Hordeum vulgare A0A287H7K2 (Uncharacterized protein)

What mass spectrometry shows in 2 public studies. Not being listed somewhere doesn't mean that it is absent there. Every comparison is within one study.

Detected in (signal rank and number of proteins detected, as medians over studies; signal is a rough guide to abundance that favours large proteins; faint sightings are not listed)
* root [rank 68 of 1900 (1 study)]
* shoot [rank 87 of 1800 (1 study)]
* root tip [rank 920 of 3900 (1 study)]